**MSMEG_5401 Polyketide cyclase / dehydrase and lipid transport, Mycolicibacterium smegmatis**

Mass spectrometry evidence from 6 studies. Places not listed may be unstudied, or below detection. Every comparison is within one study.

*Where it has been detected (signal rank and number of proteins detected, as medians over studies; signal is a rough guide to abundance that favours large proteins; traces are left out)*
- cultured cells | #1300 of 3200 (6 studies, 740 to 2100)

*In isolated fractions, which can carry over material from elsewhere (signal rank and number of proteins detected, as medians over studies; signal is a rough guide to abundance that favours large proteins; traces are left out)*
- cultured cells, ribosomes | #800 of 3100 (1 study)

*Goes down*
- Mycolicibacterium smegmatis wild-type cells grown to mid-log phase in 7H9 medium; riboflavin supplementation vs none: 1.6× (n=3)